**Hmox2, Heme oxygenase 2, Rattus norvegicus**

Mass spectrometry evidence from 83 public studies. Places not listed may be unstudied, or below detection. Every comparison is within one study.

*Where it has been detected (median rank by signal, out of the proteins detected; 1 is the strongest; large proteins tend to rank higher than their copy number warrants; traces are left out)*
- spermatids  rank 330 of 4200 (1 study)
- spermatocytes  rank 490 of 4300 (1 study)
- NR8383 cells  rank 540 of 3600 (2 studies, 230 to 840)
- R28 cells  rank 610 of 4200 (1 study)
- lateral septum  rank 620 of 3800 (1 study)
- testis  rank 570 of 3000 (4 studies, 340 to 1000)
- Sertoli cells  rank 790 of 4400 (1 study)
- frontal cortex  rank 960 of 5800 (2 studies, 840 to 1100)
- trigeminal ganglion  rank 880 of 4800 (1 study)
- medial prefrontal cortex  rank 940 of 4500 (1 study)
- cerebral cortex  rank 940 of 3900 (1 study)
- spinal cord  rank 1200 of 5500 (4 studies, 680 to 1700)
- medial amygdala  rank 1200 of 4500 (1 study)
- neocortex  rank 1000 of 3300 (1 study)
- kidney  rank 1300 of 5100 (5 studies, 1100 to 2500)
- INS-1E cells  rank 1500 of 6300 (2 studies, 1400 to 1700)
- PC12 cells  rank 1100 of 3600 (1 study)
- thymus  rank 1200 of 3800 (1 study)
- hippocampus  rank 1300 of 4400 (9 studies, middle half 920 to 1500)
- cultured neuronal cells  rank 1600 of 6300 (1 study)
- left ventricle  rank 1500 of 5400 (1 study)
- cardiomyocytes  rank 1400 of 4700 (2 studies, 1300 to 1500)
- INS-1 cells  rank 1400 of 5000 (1 study)
- primitive heart tube  rank 1700 of 7100 (1 study)
- cochlea  rank 920 of 2000 (1 study)
- oligodendrocyte precursor cells  rank 1200 of 3400 (1 study)
- nucleus accumbens  rank 1600 of 5900 (2 studies, 1200 to 2000)
- cortical neurons  rank 1500 of 4700 (1 study)
- cerebellar white matter  rank 1500 of 4900 (1 study)
- brain  rank 1200 of 3300 (8 studies, middle half 1000 to 2000)
- kidney tubules  rank 1700 of 5900 (1 study)
- right atrium  rank 1700 of 5700 (1 study)
- liver  rank 1400 of 3500 (10 studies, middle half 1200 to 1600)
- left atrium  rank 1800 of 5600 (1 study)
- heart  rank 1500 of 4300 (8 studies, middle half 1300 to 2200)
- heart primordium  rank 2000 of 7200 (1 study)
- muscle  rank 910 of 1400 (1 study)
- cerebellum molecular layer  rank 1700 of 5100 (1 study)
- right ventricle  rank 1900 of 5300 (1 study)
- glomerulus  rank 2100 of 6200 (1 study)
- INS-1 832/13 cells  rank 1600 of 3200 (1 study)
- skeletal muscle  rank 1200 of 1700 (1 study)
- heart left ventricle  rank 1600 of 3300 (4 studies, 1300 to 2300)
- prostate  rank 1800 of 3900 (1 study)
- RCS cells  rank 1800 of 3400 (1 study)
- spleen  rank 1600 of 2600 (1 study)
- atrial cardiomyocytes  rank 2100 of 4400 (1 study)
- lung  rank 2300 of 5100 (3 studies, 1600 to 3500)
- neurointermediate lobe of pituitary  rank 2800 of 7400 (2 studies, 2600 to 3000)
- astrocytes  rank 2100 of 3700 (1 study)
- submandibular gland  rank 2300 of 4700 (1 study)
- bone marrow mesenchymal stromal cells  rank 3600 of 7300 (1 study)

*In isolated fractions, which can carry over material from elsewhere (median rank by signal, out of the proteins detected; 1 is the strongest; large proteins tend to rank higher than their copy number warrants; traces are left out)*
- L6 myoblasts, membranes  rank 380 of 6200 (1 study)
- frontal cortex, synaptosomes  rank 560 of 6700 (1 study)
- spermatids, manchette  rank 320 of 1700 (1 study)
- brain, synaptic vesicles  rank 540 of 3200 (1 study)
- INS-1E cells, membranes  rank 990 of 9300 (1 study)
- cultured neurons, membranes  rank 660 of 2300 (1 study)
- hippocampus, synaptoneurosomes  rank 900 of 3800 (1 study)
- liver, microsomes  rank 1300 of 5400 (1 study)

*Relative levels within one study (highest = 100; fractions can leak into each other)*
- testis 100, brain 34, kidney 19, liver 18, down to lung 8
- testis 100, kidney 29, skeletal muscle 16, lung 16
- fractions of INS-1E cells: membranes 100, whole 60, nucleus 17, cytoplasm 1

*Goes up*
- membrane-enriched fraction of rat L6 myoblast cell line differentiated into myotubes | 7-day myotubes vs undifferentiated myoblasts | 1.5-fold (n=3)

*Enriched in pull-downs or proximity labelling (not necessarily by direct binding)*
- streptavidin pull-downs of pacSph-labelled sphingolipid-protein complexes from Sgpl1-knockout rat Ins1E cells | UV crosslinking vs no UV, after pacSph labelling | 5.7-fold (n=4, technical repeats)

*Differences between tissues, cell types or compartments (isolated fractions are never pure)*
- Rattus norvegicus INS-1E cells | cytoplasm vs total lysate | 45-fold lower (n=3)
- Rattus norvegicus INS-1E cells | nucleus vs total lysate | 3.3-fold lower (n=3)
- Rattus norvegicus | kidney vs lung | 2.4-fold higher (n=8, technical repeats)
- Rattus norvegicus | lung vs kidney | 2-fold lower (n=4)
- Rattus norvegicus | leg muscle vs kidney | 1.6-fold lower (n=4)
- Rattus norvegicus | testis vs liver, both fresh frozen | 6-fold higher (n=4)
- Rattus norvegicus | testis vs kidney | 3.5-fold higher (n=4)
- Rattus norvegicus | testis vs liver | 2.6-fold higher (n=3)

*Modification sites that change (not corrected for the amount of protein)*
- S2 and/or S3 phosphorylation (P23711): differentiated rat L6 myotubes | thapsigargin vs untreated | 3.1-fold higher (n=4)